CTHT_0064720 – Phosphatidate cytidylyltransferase, Chaetomium thermophilum

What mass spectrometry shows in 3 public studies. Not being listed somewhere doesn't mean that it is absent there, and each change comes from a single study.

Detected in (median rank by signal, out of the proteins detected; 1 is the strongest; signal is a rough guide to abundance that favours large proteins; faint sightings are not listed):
cultured cells; #1900 of 5000 (1 study)
mycelium; #2300 of 3700 (1 study)

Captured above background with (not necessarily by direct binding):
SND3-TwinStrep/CCDC47-FLAG pull-down vs wild-type control pull-down, both in the ribosome-pellet fraction — ribosome-pellet fraction of anti-FLAG pull-downs from Chaetomium thermophilum membranes — quantified only in SND3/CCDC47 pellet (n=4)